Title: PRY3 – Cell wall protein PRY3 in Saccharomyces cerevisiae

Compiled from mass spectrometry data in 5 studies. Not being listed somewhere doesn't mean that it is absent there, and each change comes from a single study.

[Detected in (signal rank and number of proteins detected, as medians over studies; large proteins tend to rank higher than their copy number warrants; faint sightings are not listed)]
• cultured cells [#2400 of 4000 (4 studies, 640 to 3100)]

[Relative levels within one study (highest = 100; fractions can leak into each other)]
• fractions of cultured cells: 50 kDa filter retentate 100, 30 kDa filter retentate 25, 100 kDa filter retentate 11

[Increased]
• Saccharomyces cerevisiae cells grown in synthetic complete glucose medium; ups1Δ vs wild type: 1.6× (n=4)
• clarified lysate of Saccharomyces cerevisiae BY4742 cells from log-phase culture; desiccated and rehydrated soluble fraction vs total lysate: 2.1× (n=3)